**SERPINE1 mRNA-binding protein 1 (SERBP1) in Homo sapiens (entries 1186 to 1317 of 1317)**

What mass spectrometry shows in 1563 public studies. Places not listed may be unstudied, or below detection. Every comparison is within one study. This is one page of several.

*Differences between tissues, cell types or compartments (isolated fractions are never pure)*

- CAF secretome vs colorectal cancer cell secretome [Homo sapiens culture medium]: 1.4× lower (n=9)
- nucleus vs cytosol, resting cells [Homo sapiens CD4+ T cells]: 3.4× lower (n=3)
- membrane/organelle fraction vs cytosol, resting cells [Homo sapiens CD4+ T cells]: 2.7× lower (n=3)
- cultured fibroblasts vs cultured keratinocytes [Homo sapiens]: 2.1× lower (n=5)
- exomeres vs extracellular vesicle pellet, 3D culture [conditioned medium of human DiFi colorectal cancer cells]: quantified only in EV pellet 3D (n=3)
- supermeres vs extracellular vesicle pellet, 3D culture [conditioned medium of human DiFi colorectal cancer cells]: quantified only in EV pellet 3D (n=3)
- embryonic stem cells vs foreskin fibroblasts [Homo sapiens]: 2.9× higher (n=3)
- fibroblasts vs embryonic stem cells [Homo sapiens]: 2.4× lower (n=3)
- fibroblastic foci vs IPF alveoli [laser-capture microdissected formalin-fixed lung tissue from humans]: 2× higher (n=12)
- foreskin fibroblasts vs H9 embryonic stem cells [Homo sapiens]: 1.3× lower (n=3)
- foreskin fibroblasts vs HS980 embryonic stem cells [Homo sapiens]: 1.3× lower (n=3)
- nuclear vs cytoplasmic fraction, mock-infected [Homo sapiens foreskin fibroblasts]: 5.4× lower (n=3)
- nuclear fraction vs cytoplasmic fraction [Homo sapiens HEK293F cells]: 2.8× lower (n=4)
- microsomes vs cell lysate [human HEK293T cells expressing cleavable epitope-tagged REEP5]: 2.9× higher (n=3)
- microsomes vs cell lysate [human HEK293T cells expressing cleavable epitope-tagged SEC61b]: 1.8× higher (n=3)
- Huh-7 Lunet hepatoma cells vs HEK293 cells [Homo sapiens]: 2.1× lower (n=4)
- neurites vs somata, wild-type ZNF804A [Homo sapiens iPSC-derived cortical neurons]: 1.7× lower (n=5)
- 100,000 g pellet vs 10,000 g pellet [extracellular vesicles from conditioned medium of human Jurkat cells]: 1.8× lower (n=3)
- liver sinusoidal endothelial cells vs hepatocytes [Homo sapiens]: 1.5× higher (n=3)
- low-density vs normal-density neutrophils, both from G-CSF-treated donors [Homo sapiens]: 3× higher (n=6)
- low-density vs normal-density neutrophils, both after surgery [Homo sapiens]: 5.1× higher (n=4)
- hSYN1::dTomato+ neurons vs SOX2::EGFP+ progenitors at day 40 [Homo sapiens]: 1.3× lower (n=3)
- islets vs exocrine tissue, non-pregnant [Homo sapiens]: 1.8× lower (n=6)
- stroma vs tumor epithelium [Homo sapiens]: 1.5× lower (n=15)
- PC3 vs 22RV1 cells, both vehicle controls in full medium [Homo sapiens]: 2.3× lower (n=2)
- RKO cells vs iPSCs [Homo sapiens]: 1.3× higher (n=3)
- small extracellular vesicles vs cell lysate [human SW480 colorectal cancer cells]: quantified only in SW480 lysate (n=3)
- small membrane-bound remnants vs cell lysate [human SW480 colorectal cancer cells]: 7.7× lower (n=3)
- small membrane-bound remnants vs cell lysate [human SW620 colorectal cancer cells]: 6.2× lower (n=3)
- extruded nanovesicles vs whole cell lysate [Homo sapiens trophectoderm stem cells]: 19× lower (n=5)
- extracellular vesicles vs whole cell lysate [Homo sapiens trophectoderm stem cells]: 4.7× lower (n=6)

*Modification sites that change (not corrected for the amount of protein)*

- K320 acetylation (Q8NC51): HDAC3 knockout with catalytically inactive HDAC3 vs wild type [human HAP1 cells]: 1.4× lower (n=3)
- S152 phosphorylation (Q8NC51): 10% serum (10 min) vs untreated [human cardiac myocytes (HCM) in culture]: 1.7× lower (n=4)
- S152 phosphorylation (Q8NC51): Salmonella infection (30 min) vs uninfected [human HCT116 cells]: 1.7× lower (n=3)
- S197 phosphorylation (Q8NC51): CT45 siRNA vs control siRNA, carboplatin [human 59M ovarian cancer cells]: 2× lower (n=4)
- S197 phosphorylation (Q8NC51): MRTX1257 (24 h) vs DMSO [human NCI-H358 lung cancer cells]: 1.9× lower (n=4)
- S197 phosphorylation (Q8NC51): MRTX1257 (24 h) vs DMSO [human MIA PaCa-2 pancreatic cancer cells]: 1.6× lower (n=4)
- S197 phosphorylation (Q8NC51): copanlisib plus subasumstat (24 h) vs vehicle control (24 h) [human pancreatic ductal adenocarcinoma cells]: 2.5× lower (n=3)
- S197 phosphorylation (Q8NC51): USP7 inhibitor (2 h) vs untreated [human retinal pigment epithelial cells]: 2.4× lower (n=3)
- S197 phosphorylation (Q8NC51): USP7 inhibitor (4 h) vs untreated [human retinal pigment epithelial cells]: 3.5× lower (n=2)
- S197 phosphorylation (Q8NC51): MRTX1257 (24 h) vs DMSO [human SW837 colorectal cancer cells]: 1.8× lower (n=4)
- S197 phosphorylation (Q8NC51): MRTX1257 (72 h) vs DMSO [human SW837 colorectal cancer cells]: 1.8× lower (n=4)
- S199 phosphorylation (Q8NC51): vvDD-IL2 vaccinia virus infection vs mock [human PANC-1 pancreatic carcinoma cells]: 2.5× higher (n=4)
- S202 phosphorylation (Q8NC51): 2 µM rosiglitazone vs solvent control [differentiated human SGBS adipocytes at day 12]: 9× higher (n=4)
- S202 phosphorylation (Q8NC51): differentiated adipocytes (solvent) vs preadipocytes [differentiated human SGBS adipocytes at day 12 vs human SGBS preadipocytes]: 72× lower (n=4)
- S203 phosphorylation (Q8NC51): prostaglandin E2 vs untreated [human primary CD8+ T cells]: 2.1× higher (n=5)
- S203 phosphorylation (Q8NC51): 10% serum (10 min) vs untreated [human HaCaT cells]: 5.2× higher (n=4)
- S203 phosphorylation (Q8NC51): glucagon vs vehicle [human hepatocellular carcinoma cells, phosphopeptide-enriched]: 9.5× higher (n=4)
- S203 phosphorylation (Q8NC51): 10% serum (10 min) vs untreated [human ML-1 cells]: 2.6× higher (n=4)
- S203 phosphorylation (Q8NC51): cisplatin for 24 h vs untreated, V5-CT45 cells [human OVCAR5 ovarian cancer cells]: 2.8× lower (n=4)
- S208 phosphorylation (Q8NC51): vvDD-IL2 vaccinia virus infection vs mock [human PANC-1 pancreatic carcinoma cells]: 2.5× higher (n=4)
- S219 phosphorylation (Q8NC51): vvDD-IL2 vaccinia virus infection vs mock [human PANC-1 pancreatic carcinoma cells]: 3.3× higher (n=4)
- S219 phosphorylation (Q8NC51): LB-100 (4 µM, 12 h) vs untreated [human SW-480 colorectal adenocarcinoma cells]: 4.8× higher (n=4)
- S221 phosphorylation (Q8NC51): vvDD-IL2 vaccinia virus infection vs mock [human PANC-1 pancreatic carcinoma cells]: 2.7× higher (n=4)
- S221 phosphorylation (Q8NC51): SCF (30 min) vs untreated [human skin-derived mast cells cultured from skin]: 1.7× higher (n=3)
- S221 phosphorylation (Q8NC51): SCF (30 min) vs untreated [human skin-derived mast cells cultured from foreskin tissue]: 1.7× higher (n=3)
- S234 phosphorylation (Q8NC51): 30 min anti-IgM stimulation vs unstimulated, both with DMSO solvent [human BL-2 Burkitt lymphoma cells]: 2.4× higher (n=2)
- S234 phosphorylation (Q8NC51): 10% serum (10 min) vs untreated [human cardiac myocytes (HCM) in culture]: 1.5× higher (n=4)
- S234 phosphorylation (Q8NC51): VEGFA (15 min) vs untreated [human coronary artery endothelial cells in culture]: 2.8× higher (n=4)
- S234 phosphorylation (Q8NC51): MRTX1257 (24 h) vs DMSO [human NCI-H358 lung cancer cells]: 2× lower (n=4)
- S234 phosphorylation (Q8NC51): MRTX1257 (72 h) vs DMSO [human NCI-H358 lung cancer cells]: 1.5× lower (n=4)
- S234 phosphorylation (Q8NC51): Salmonella infection (30 min) vs uninfected [human HCT116 cells]: 1.6× lower (n=3)
- S234 phosphorylation (Q8NC51): Salmonella infection (2 h) vs uninfected [human HCT116 cells]: 2.4× lower (n=3)
- S234 phosphorylation (Q8NC51): monkeypox virus infection (24 h) vs mock [human foreskin fibroblast HFF-1 cells]: 1.9× higher (n=5)
- S234 phosphorylation (Q8NC51): calcium ionophore-derived EVs (30 min) vs PBS [human HMEC-1 microvascular endothelial cells]: 1.8× lower (n=3)
- S234 phosphorylation (Q8NC51): activation for 15 min vs unstimulated [human Jurkat T cells]: 2.2× higher (n=3)
- S234 phosphorylation (Q8NC51): activation for 6 h vs unstimulated [human Jurkat T cells]: 2.3× higher (n=3)
- S234 phosphorylation (Q8NC51): activation for 18 h vs unstimulated [human Jurkat T cells]: 2.4× higher (n=3)
- S234 phosphorylation (Q8NC51): MRTX1257 (24 h) vs DMSO [human MIA PaCa-2 pancreatic cancer cells]: 1.9× lower (n=4)
- S234 phosphorylation (Q8NC51): cisplatin for 24 h vs untreated, V5 control cells [human OVCAR5 ovarian cancer cells]: 1.6× lower (n=4)
- S234 phosphorylation (Q8NC51): okadaic acid vs untreated [human retinal pigment epithelial cells]: 1.6× higher (n=3)
- S234 phosphorylation (Q8NC51): DYRK1B-SFB overexpression (doxycycline, 36 h) vs DYRK1B control line [human RPE1 epithelial cells]: 1.6× lower (n=2)
- S234 phosphorylation (Q8NC51): SCF (30 min) vs untreated [human skin-derived mast cells cultured from skin]: 5.9× higher (n=3)
- S234 phosphorylation (Q8NC51): SCF (30 min) vs untreated [human skin-derived mast cells cultured from foreskin tissue]: 5.9× higher (n=3)
- S234 phosphorylation (Q8NC51): 4 days vs 0 min of differentiation [human pluripotent stem cells differentiating into cerebral organoids]: 1.5× lower (n=4)
- S234 phosphorylation (Q8NC51): 8 days vs 0 min of differentiation [human pluripotent stem cells differentiating into cerebral organoids]: 1.9× lower (n=4)
- S234 phosphorylation (Q8NC51): LB-100 (4 µM, 12 h) vs untreated [human SW-480 colorectal adenocarcinoma cells]: 1.6× higher (n=4)
- S234 phosphorylation (Q8NC51): MRTX1257 (24 h) vs DMSO [human SW837 colorectal cancer cells]: 1.9× lower (n=4)
- S234 phosphorylation (Q8NC51): MRTX1257 (72 h) vs DMSO [human SW837 colorectal cancer cells]: 1.7× lower (n=4)
- S243 phosphorylation (Q8NC51): HBSS starvation (1 h) vs fed DMEM [human A549 cells]: 1.9× higher (n=6)
- S247 phosphorylation (Q8NC51): hypoxia and glucose deprivation vs normoxia and glucose-replete [human 5637 bladder cancer cells]: 4.4× higher (n=3)
- S247 phosphorylation (Q8NC51): SARS-CoV-2 infection (24 h) vs mock [human A549-ACE2 cells]: 2.9× higher (n=3)
- S247 phosphorylation (Q8NC51): hypoxia and glucose deprivation vs normoxia and glucose-replete [human T24 bladder cancer cells]: 3.1× higher (n=3)
- S25 phosphorylation (Q8NC51): 2 µM rosiglitazone vs solvent control [differentiated human SGBS adipocytes at day 12]: 6.1× higher (n=4)
- S252 phosphorylation (Q8NC51): 30 min anti-IgM stimulation vs unstimulated, both with DMSO solvent [human BL-2 Burkitt lymphoma cells]: 1.3× lower (n=2)
- S330 phosphorylation (Q8NC51): hypoxia and glucose deprivation vs normoxia and glucose-replete [human 5637 bladder cancer cells]: 2.3× higher (n=3)
- S330 phosphorylation (Q8NC51): HBSS starvation (1 h) vs fed DMEM [human A549 cells]: 3.1× higher (n=6)
- S330 phosphorylation (Q8NC51): 30 min anti-IgM stimulation vs unstimulated, both with DMSO solvent [human BL-2 Burkitt lymphoma cells]: 3.9× higher (n=2)
- S330 phosphorylation (Q8NC51): CRP-XL (10 µg/ml, 5 min) vs resting [washed blood platelets from healthy adult volunteers]: 1.7× higher (n=5)
- S330 phosphorylation (Q8NC51): 10% serum (10 min) vs untreated [human cardiac myocytes (HCM) in culture]: 2.6× higher (n=4)
- S330 phosphorylation (Q8NC51): prostaglandin E2 vs untreated [human primary CD8+ T cells]: 2.3× lower (n=5)
- S330 phosphorylation (Q8NC51): 10% serum (10 min) vs untreated [human DLD-1 cells]: 2.8× higher (n=4)
- S330 phosphorylation (Q8NC51): 10% serum (10 min) vs untreated [human HaCaT cells]: 3.1× higher (n=4)
- S330 phosphorylation (Q8NC51): Salmonella infection (30 min) vs uninfected [human HCT116 cells]: 2.3× higher (n=3)
- S330 phosphorylation (Q8NC51): calcium ionophore-derived EVs (30 min) vs PBS [human HMEC-1 microvascular endothelial cells]: 1.8× lower (n=3)
- S330 phosphorylation (Q8NC51): 500 nM HSND80 (4 h) vs DMSO [human MDA-MB-231 breast cancer cells]: 1.7× higher (n=4)
- S330 phosphorylation (Q8NC51): 500 nM HSND80 (24 h) vs DMSO [human MDA-MB-231 breast cancer cells]: 3.8× higher (n=4)
- S330 phosphorylation (Q8NC51): 10% serum (10 min) vs untreated [human ML-1 cells]: 2× higher (n=4)
- S330 phosphorylation (Q8NC51): brigatinib (2.5 µM, 1 h) vs untreated [human OVCAR-8 ovarian cancer cells]: 1.7× lower (n=3)
- S330 phosphorylation (Q8NC51): brigatinib (2.5 µM, 24 h) vs untreated [human OVCAR-8 ovarian cancer cells]: 1.7× lower (n=3)
- S330 phosphorylation (Q8NC51): vvDD-IL2 vaccinia virus infection vs mock [human PANC-1 pancreatic carcinoma cells]: 1.5× lower (n=4)
- S330 phosphorylation (Q8NC51): USP7 inhibitor (2 h) vs untreated [human retinal pigment epithelial cells]: 1.4× higher (n=3)
- S330 phosphorylation (Q8NC51): USP7 inhibitor (4 h) vs untreated [human retinal pigment epithelial cells]: 1.5× higher (n=2)
- S330 phosphorylation (Q8NC51): LB-100 (4 µM, 12 h) vs untreated [human SW-480 colorectal adenocarcinoma cells]: 1.7× higher (n=4)
- S330 phosphorylation (Q8NC51): thapsigargin (1 h) vs DMSO control [human U2OS cells]: 9.1× higher (n=4)
- S338 phosphorylation (Q8NC51): 30 min anti-IgM stimulation vs unstimulated, both with DMSO solvent [human BL-2 Burkitt lymphoma cells]: 2.5× higher (n=2)
- S338 phosphorylation (Q8NC51): brigatinib (2.5 µM, 1 h) vs untreated [human OVCAR-8 ovarian cancer cells]: 2.7× lower (n=3)
- S338 phosphorylation (Q8NC51): brigatinib (2.5 µM, 24 h) vs untreated [human OVCAR-8 ovarian cancer cells]: 3.1× lower (n=3)
- S391 phosphorylation (Q8NC51): vvDD-IL2 vaccinia virus infection vs mock [human PANC-1 pancreatic carcinoma cells]: 1.6× higher (n=4)
- S392 phosphorylation (Q8NC51): 30 min anti-IgM stimulation vs unstimulated, both with DMSO solvent [human BL-2 Burkitt lymphoma cells]: 2.3× higher (n=2)
- S392 phosphorylation (Q8NC51): vvDD-IL2 vaccinia virus infection vs mock [human PANC-1 pancreatic carcinoma cells]: 1.9× higher (n=4)
- S394 phosphorylation (Q8NC51): MRTX1257 (24 h) vs DMSO [human NCI-H358 lung cancer cells]: 1.4× lower (n=4)
- S394 phosphorylation (Q8NC51): MRTX1257 (24 h) vs DMSO [human MIA PaCa-2 pancreatic cancer cells]: 1.6× higher (n=4)
- S394 phosphorylation (Q8NC51): vvDD-IL2 vaccinia virus infection vs mock [human PANC-1 pancreatic carcinoma cells]: 1.4× higher (n=4)
- S394 phosphorylation (Q8NC51): MRTX1257 (72 h) vs DMSO [human SW837 colorectal cancer cells]: 1.3× lower (n=4)
- S53 phosphorylation (Q8NC51): vvDD-IL2 vaccinia virus infection vs mock [human PANC-1 pancreatic carcinoma cells]: 1.4× higher (n=4)
- S63 phosphorylation (Q8NC51): SARS-CoV-2 infection (24 h) vs mock [human A549-ACE2 cells]: 2.9× higher (n=3)
- S63 phosphorylation (Q8NC51): 30 min anti-IgM stimulation vs unstimulated, both with DMSO solvent [human BL-2 Burkitt lymphoma cells]: 1.6× higher (n=2)
- S63 phosphorylation (Q8NC51): 10% serum (10 min) vs untreated [human cardiac myocytes (HCM) in culture]: 12× higher (n=4)
- S63 phosphorylation (Q8NC51): 10% serum (10 min) vs untreated [human ML-1 cells]: 3.2× higher (n=4)
- S63 phosphorylation (Q8NC51): vvDD-IL2 vaccinia virus infection vs mock [human PANC-1 pancreatic carcinoma cells]: 1.7× higher (n=4)
- S63 phosphorylation (Q8NC51): DYRK1B-SFB overexpression (doxycycline, 36 h) vs DYRK1B control line [human RPE1 epithelial cells]: 1.8× lower (n=2)
- S74 phosphorylation (Q8NC51): USP7 inhibitor (2 h) vs untreated [human retinal pigment epithelial cells]: 3× higher (n=3)
- S74 phosphorylation (Q8NC51): USP7 inhibitor (4 h) vs untreated [human retinal pigment epithelial cells]: 3.5× higher (n=2)
- S74 phosphorylation (Q8NC51): okadaic acid vs untreated [human retinal pigment epithelial cells]: 2.5× higher (n=3)
- S85 phosphorylation (Q8NC51): vvDD-IL2 vaccinia virus infection vs mock [human PANC-1 pancreatic carcinoma cells]: 1.7× higher (n=4)
- T270 phosphorylation (Q8NC51): vvDD-IL2 vaccinia virus infection vs mock [human PANC-1 pancreatic carcinoma cells]: 2.3× higher (n=4)
- Y207 tyrosine phosphorylation (Q8NC51): CSK inhibitor (15 min) vs DMSO [human DOHH2 B-cell lymphoma cells]: 1.6× lower (n=3)
- Y207 tyrosine phosphorylation (Q8NC51): CSK inhibitor (120 min) vs DMSO [human DOHH2 B-cell lymphoma cells]: 2.7× lower (n=3)
- Y207 phosphotyrosine (Q8NC51): pirtobrutinib vs DMSO in wild-type BTK cells [human TMD8 lymphoma cells expressing BTK]: 2× lower (n=2)
- Y207 phosphotyrosine (Q8NC51): pirtobrutinib vs DMSO in BTK L528W cells [human TMD8 lymphoma cells expressing BTK]: 2.6× lower (n=3)
- Y207 tyrosine phosphorylation (Q8NC51): CSK inhibitor (120 min) vs DMSO [human TMD8 B-cell lymphoma cells]: 2.3× lower (n=3)